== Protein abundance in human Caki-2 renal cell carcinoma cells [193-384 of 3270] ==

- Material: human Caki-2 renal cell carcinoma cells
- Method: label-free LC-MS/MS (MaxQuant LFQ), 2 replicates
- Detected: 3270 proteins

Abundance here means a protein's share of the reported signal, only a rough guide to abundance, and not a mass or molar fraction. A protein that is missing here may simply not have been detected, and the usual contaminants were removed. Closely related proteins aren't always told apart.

26S proteasome non-ATPase regulatory subunit 2 (PSMD2) [Q13200]: 870 ppm; 14-3-3 protein beta/alpha (YWHAB) [P31946]: 870 ppm; Lamin-B1 (LMNB1) [P20700]: 860 ppm; Major vault protein (MVP) [Q14764]: 860 ppm; Rho GDP-dissociation inhibitor 1 (ARHGDIA) [P52565]: 850 ppm; Small ribosomal subunit protein uS4 (RPS9) [P46781]: 850 ppm; 6-phosphogluconate dehydrogenase, decarboxylating (PGD) [P52209]: 850 ppm; Ubiquitin-like modifier-activating enzyme 1 (UBA1) [P22314]: 850 ppm; Staphylococcal nuclease domain-containing protein 1 (SND1) [Q7KZF4]: 840 ppm; Proliferating cell nuclear antigen (PCNA) [P12004]: 830 ppm; Trifunctional enzyme subunit alpha, mitochondrial (HADHA) [P40939]: 830 ppm; Non-selective voltage-gated ion channel VDAC2 (VDAC2) [P45880]: 830 ppm; Protein S100-A10 (S100A10) [P60903]: 820 ppm; Heterogeneous nuclear ribonucleoprotein Q (SYNCRIP) [O60506]: 820 ppm; Cullin-associated NEDD8-dissociated protein 1 (CAND1/CAND2) [Q86VP6]: 810 ppm; Ezrin (EZR) [P15311]: 810 ppm; Stress-induced-phosphoprotein 1 (STIP1) [P31948]: 780 ppm; Neutral alpha-glucosidase AB (GANAB) [Q14697]: 770 ppm; Small ribosomal subunit protein uS13 (RPS18) [P62269]: 760 ppm; Alpha-actinin-1 (ACTN1/ACTN2) [P12814]: 740 ppm; Hsc70-interacting protein (ST13/ST13P5/ST13P4) [P50502]: 730 ppm; Matrin-3 (MATR3) [P43243]: 730 ppm; DNA-dependent protein kinase catalytic subunit (PRKDC) [P78527]: 730 ppm; ATP-dependent RNA helicase DDX39A (DDX39A) [O00148]: 720 ppm; Small ribosomal subunit protein uS17 (RPS11) [P62280]: 720 ppm.
Keratin, type I cytoskeletal 18 (KRT18/KRT35) [P05783]: 720 ppm; Eukaryotic translation initiation factor 4 gamma 1 (EIF4G1) [Q04637]: 710 ppm; Heterogeneous nuclear ribonucleoprotein D0 (HNRNPD) [Q14103]: 710 ppm; Y-box-binding protein 3 (YBX3/YBX2) [P16989]: 710 ppm; Tubulin beta-2A chain (TUBB2A) [Q13885]: 710 ppm; Large ribosomal subunit protein uL22 (RPL17) [P18621]: 700 ppm; Adenylyl cyclase-associated protein 1 (CAP1) [Q01518]: 700 ppm; Large ribosomal subunit protein uL2 (RPL8) [P62917]: 700 ppm; Multifunctional protein CAD (CAD) [P27708]: 700 ppm; Eukaryotic translation initiation factor 3 subunit A (EIF3A) [Q14152]: 700 ppm; Proteasome subunit alpha type-6 (PSMA6) [P60900]: 690 ppm; Arginine--tRNA ligase, cytoplasmic (RARS1) [P54136]: 690 ppm; Sodium/potassium-transporting ATPase subunit alpha-1 (ATP1A1/ATP1A3/ATP1A2/…) [P05023]: 680 ppm; Heterogeneous nuclear ribonucleoprotein A/B (HNRNPAB) [Q99729]: 680 ppm; Microtubule-associated protein RP/EB family member 1 (MAPRE1) [Q15691]: 670 ppm; Protein arginine N-methyltransferase 1 (PRMT1) [Q99873]: 670 ppm; Small ribosomal subunit protein uS15 (RPS13) [P62277]: 670 ppm; Citrate synthase, mitochondrial (CS) [O75390]: 670 ppm; Aspartate--tRNA ligase, cytoplasmic (DARS1) [P14868]: 660 ppm; C-1-tetrahydrofolate synthase, cytoplasmic (MTHFD1) [P11586]: 660 ppm; ADP-ribosylation factor 1 (ARF1/ARF3) [P84077]: 660 ppm; Annexin A4 (ANXA4) [P09525]: 660 ppm; Aldo-keto reductase family 1 member C3 (AKR1C3/AKR1C4) [P42330]: 650 ppm; Septin-9 (SEPTIN9) [Q9UHD8]: 650 ppm; Thioredoxin domain-containing protein 5 (TXNDC5) [Q8NBS9]: 650 ppm.
Cathepsin D (CTSD) [P07339]: 650 ppm; Coatomer subunit alpha (COPA) [P53621]: 640 ppm; Perilipin-3 (PLIN3) [O60664]: 640 ppm; Myoferlin (MYOF) [Q9NZM1]: 640 ppm; CD44 antigen (CD44) [P16070]: 640 ppm; 14-3-3 protein sigma (SFN) [P31947]: 640 ppm; Thioredoxin-dependent peroxide reductase, mitochondrial (PRDX3) [P30048]: 640 ppm; Translationally-controlled tumor protein (TPT1/TPT1P8) [P13693]: 630 ppm; Hepatoma-derived growth factor (HDGF/HDGFL3) [P51858]: 630 ppm; Gamma-enolase (ENO2) [P09104]: 620 ppm; Proteasome subunit alpha type-1 (PSMA1) [P25786]: 620 ppm; ATP-dependent RNA helicase DDX3X (DDX3X/DDX3Y/DDX4) [O00571]: 620 ppm; Poly(rC)-binding protein 2 (PCBP2/PCBP3) [Q15366]: 620 ppm; Heterogeneous nuclear ribonucleoprotein F (HNRNPF) [P52597]: 620 ppm; Flavin reductase (NADPH) (BLVRB) [P30043]: 620 ppm; Non-POU domain-containing octamer-binding protein (NONO) [Q15233]: 610 ppm; Inorganic pyrophosphatase (PPA1) [Q15181]: 610 ppm; Calumenin (CALU) [O43852]: 610 ppm; Y-box-binding protein 1 (YBX1) [P67809]: 610 ppm; Eukaryotic translation initiation factor 3 subunit B (EIF3B) [P55884]: 610 ppm; Proteasome subunit alpha type-7 (PSMA7/PSMA8) [O14818]: 610 ppm; A-kinase anchor protein 12 (AKAP12) [Q02952]: 610 ppm; Interleukin enhancer-binding factor 3 (ILF3) [Q12906]: 600 ppm; Large ribosomal subunit protein uL23 (RPL23A) [P62750]: 600 ppm; Inosine-5'-monophosphate dehydrogenase 2 (IMPDH2) [P12268]: 600 ppm.
Small ribosomal subunit protein eS19 (RPS19) [P39019]: 600 ppm; Prohibitin 1 (PHB1) [P35232]: 590 ppm; Serine hydroxymethyltransferase, mitochondrial (SHMT2) [P34897]: 590 ppm; ATP-dependent RNA helicase DDX1 (DDX1) [Q92499]: 590 ppm; Eukaryotic translation initiation factor 2 subunit 3 (EIF2S3/EIF2S3B) [P41091]: 590 ppm; Polypyrimidine tract-binding protein 1 (PTBP1) [P26599]: 590 ppm; Palladin (PALLD) [Q8WX93]: 590 ppm; Adenosine 5'-monophosphoramidase HINT1 (HINT1) [P49773]: 590 ppm; Small ribosomal subunit protein eS6 (RPS6) [P62753]: 580 ppm; 14-3-3 protein eta (YWHAH) [Q04917]: 580 ppm; S-adenosylmethionine synthase isoform type-2 (MAT2A/MAT1A) [P31153]: 570 ppm; Elongation factor Tu, mitochondrial (TUFM) [P49411]: 570 ppm; Far upstream element-binding protein 1 (FUBP1) [Q96AE4]: 570 ppm; RNA-splicing ligase RtcB homolog (RTCB) [Q9Y3I0]: 570 ppm; F-actin-capping protein subunit beta (CAPZB) [P47756]: 570 ppm; Calcyclin-binding protein (CACYBP) [Q9HB71]: 570 ppm; Elongation factor 1-beta (EEF1B2) [P24534]: 560 ppm; Destrin (DSTN) [P60981]: 560 ppm; Large ribosomal subunit protein eL30 (RPL30) [P62888]: 550 ppm; Large ribosomal subunit protein eL32 (RPL32) [P62910]: 550 ppm; Large ribosomal subunit protein eL21 (RPL21) [P46778]: 550 ppm; Glucosidase 2 subunit beta (PRKCSH) [P14314]: 550 ppm; Proteasome subunit alpha type-5 (PSMA5) [P28066]: 540 ppm; Actin-related protein 3 (ACTR3/ACTR3B/ACTR3C) [P61158]: 540 ppm; Small ribosomal subunit protein uS9 (RPS16) [P62249]: 540 ppm.
Valine--tRNA ligase (VARS1) [P26640]: 540 ppm; Bifunctional phosphoribosylaminoimidazole carboxylase/phosphoribosylaminoimidazole succinocarboxamide synthetase (PAICS) [P22234]: 530 ppm; Chromobox protein homolog 3 (CBX3) [Q13185]: 530 ppm; Heat shock protein 105 kDa (HSPH1) [Q92598]: 520 ppm; Lamina-associated polypeptide 2, isoform alpha (TMPO) [P42166]: 520 ppm; Plastin-3 (PLS3) [P13797]: 520 ppm; Histone H2B type 1-O (H2BC17) [P23527]: 520 ppm; Phosphatidylethanolamine-binding protein 1 (PEBP1) [P30086]: 520 ppm; Large ribosomal subunit protein uL16 (RPL10/RPL10L) [P27635]: 520 ppm; Aspartate aminotransferase, mitochondrial (GOT2) [P00505]: 520 ppm; Poly [ADP-ribose] polymerase 1 (PARP1) [P09874]: 520 ppm; Septin-2 (SEPTIN2) [Q15019]: 510 ppm; 26S proteasome non-ATPase regulatory subunit 1 (PSMD1) [Q99460]: 510 ppm; Aspartate aminotransferase, cytoplasmic (GOT1) [P17174]: 510 ppm; Kinesin-1 heavy chain (KIF5B) [P33176]: 510 ppm; Small ribosomal subunit protein uS11 (RPS14) [P62263]: 510 ppm; Large ribosomal subunit protein eL15 (RPL15) [P61313]: 510 ppm; Protein S100-A11 (S100A11) [P31949]: 500 ppm; Dihydropyrimidinase-related protein 2 (DPYSL2) [Q16555]: 500 ppm; Carboxymethylenebutenolidase homolog (CMBL) [Q96DG6]: 500 ppm; Small ribosomal subunit protein uS8 (RPS15A) [P62244]: 500 ppm; Leucine-rich repeat-containing protein 59 (LRRC59) [Q96AG4]: 500 ppm; Protein SET (SET) [Q01105]: 500 ppm; Large ribosomal subunit protein eL20 (RPL18A) [Q02543]: 500 ppm; Ribonuclease inhibitor (RNH1) [P13489]: 490 ppm.
116 kDa U5 small nuclear ribonucleoprotein component (EFTUD2) [Q15029]: 490 ppm; Phosphoserine aminotransferase (PSAT1) [Q9Y617]: 490 ppm; Histone-binding protein RBBP7 (RBBP7) [Q16576]: 490 ppm; Serine/threonine-protein phosphatase 2A 65 kDa regulatory subunit A alpha isoform (PPP2R1A) [P30153]: 490 ppm; Trifunctional purine biosynthetic protein adenosine-3 (GART) [P22102]: 490 ppm; Actin-related protein 2/3 complex subunit 1B (ARPC1B) [O15143]: 490 ppm; Small ribosomal subunit protein eS25 (RPS25) [P62851]: 480 ppm; Peptidyl-prolyl cis-trans isomerase F, mitochondrial (PPIF) [P30405]: 480 ppm; Serine-threonine kinase receptor-associated protein (STRAP) [Q9Y3F4]: 480 ppm; RNA-binding motif protein, X chromosome (RBMX/RBMXL1/RBMXL2/…) [P38159]: 480 ppm; LIM and SH3 domain protein 1 (LASP1) [Q14847]: 480 ppm; F-actin-capping protein subunit alpha-1 (CAPZA1) [P52907]: 480 ppm; Hexokinase-1 (HK1) [P19367]: 480 ppm; Importin-5 (IPO5) [O00410]: 470 ppm; Proteasome activator complex subunit 1 (PSME1) [Q06323]: 470 ppm; Small ribosomal subunit protein uS10 (RPS20) [P60866]: 470 ppm; Large ribosomal subunit protein uL13 (RPL13A/RPL13AP3) [P40429]: 470 ppm; Reticulon-4 (RTN4) [Q9NQC3]: 470 ppm; Eukaryotic translation initiation factor 3 subunit C (EIF3C/EIF3CL) [Q99613]: 470 ppm; Obg-like ATPase 1 (OLA1) [Q9NTK5]: 460 ppm; Four and a half LIM domains protein 2 (FHL2) [Q14192]: 460 ppm; Septin-7 (SEPTIN7/SEPTIN14) [Q16181]: 460 ppm; Large ribosomal subunit protein uL6 (RPL9) [P32969]: 460 ppm; Prohibitin-2 (PHB2) [Q99623]: 450 ppm; Coatomer subunit beta' (COPB2) [P35606]: 450 ppm.
Large ribosomal subunit protein uL14 (RPL23) [P62829]: 450 ppm; Annexin A6 (ANXA6) [P08133]: 440 ppm; HLA class I histocompatibility antigen, A alpha chain (HLA-A) [P04439]: 440 ppm; Tubulin-specific chaperone A (TBCA) [O75347]: 440 ppm; Ribosomal protein uL24-like (RPL26L1) [Q9UNX3]: 440 ppm; Nascent polypeptide-associated complex subunit alpha (NACA/NACA4P) [Q13765]: 440 ppm; LIM domain and actin-binding protein 1 (LIMA1) [Q9UHB6]: 440 ppm; Splicing factor 3B subunit 1 (SF3B1) [O75533]: 440 ppm; Annexin A7 (ANXA7) [P20073]: 440 ppm; GMP synthase [glutamine-hydrolyzing] (GMPS) [P49915]: 440 ppm; 26S proteasome regulatory subunit 7 (PSMC2) [P35998]: 440 ppm; Eukaryotic translation initiation factor 2 subunit 1 (EIF2S1) [P05198]: 430 ppm; Serine/threonine-protein kinase PAK 2 (PAK2) [Q13177]: 430 ppm; Large ribosomal subunit protein eL24 (RPL24) [P83731]: 430 ppm; Large ribosomal subunit protein uL5 (RPL11) [P62913]: 430 ppm; Sulfide:quinone oxidoreductase, mitochondrial (SQOR) [Q9Y6N5]: 420 ppm; NSFL1 cofactor p47 (NSFL1C) [Q9UNZ2]: 420 ppm; Transforming protein RhoA (RHOA) [P61586]: 420 ppm; Aminoacyl tRNA synthase complex-interacting multifunctional protein 1 (AIMP1) [Q12904]: 410 ppm; Src substrate cortactin (CTTN) [Q14247]: 410 ppm; Alcohol dehydrogenase class-3 (ADH5) [P11766]: 410 ppm; Large ribosomal subunit protein eL14 (RPL14) [P50914]: 410 ppm; Glycine--tRNA ligase (GARS1) [P41250]: 410 ppm; Programmed cell death 6-interacting protein (PDCD6IP) [Q8WUM4]: 410 ppm; Peptidyl-prolyl cis-trans isomerase FKBP4 (FKBP4) [Q02790]: 410 ppm.
AP-2 complex subunit beta (AP2B1) [P63010]: 400 ppm; Coactosin-like protein (COTL1) [Q14019]: 400 ppm; 26S proteasome regulatory subunit 4 (PSMC1) [P62191]: 400 ppm; Serine/threonine-protein phosphatase PP1-alpha catalytic subunit (PPP1CA) [P62136]: 400 ppm; Caveolae-associated protein 1 (CAVIN1) [Q6NZI2]: 400 ppm; Splicing factor 3B subunit 3 (SF3B3) [Q15393]: 400 ppm; Heterogeneous nuclear ribonucleoprotein A0 (HNRNPA0) [Q13151]: 400 ppm; High mobility group protein HMG-I/HMG-Y (HMGA1) [P17096]: 390 ppm; Proteasome subunit beta type-1 (PSMB1) [P20618]: 390 ppm; Coatomer subunit beta (COPB1) [P53618]: 390 ppm; Prosaposin (PSAP) [P07602]: 380 ppm; Trifunctional enzyme subunit beta, mitochondrial (HADHB) [P55084]: 380 ppm; Complex I assembly factor ACAD9, mitochondrial (ACAD9) [Q9H845]: 380 ppm; Protein kinase C and casein kinase substrate in neurons protein 2 (PACSIN2) [Q9UNF0]: 380 ppm; Pre-mRNA-processing factor 19 (PRPF19) [Q9UMS4]: 380 ppm; rRNA 2'-O-methyltransferase fibrillarin (FBL) [P22087]: 380 ppm; Peptidyl-prolyl cis-trans isomerase FKBP1A (FKBP1A) [P62942]: 380 ppm.